Title: ZNF207 – Zinc finger protein 207, Chlorocebus sabaeus

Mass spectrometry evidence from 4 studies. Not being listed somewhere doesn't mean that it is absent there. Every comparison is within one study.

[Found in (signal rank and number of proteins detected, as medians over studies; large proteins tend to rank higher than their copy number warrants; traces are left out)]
COS-7 cells	#930 of 7900 (1 study)
Vero E6 cells (Chlorocebus sabaeus with Severe acute respiratory syndrome coronavirus 2)	#2300 of 4400 (3 studies, 1700 to 4200)
Vero E6 cells	#3400 of 5100 (2 studies, 2500 to 4300)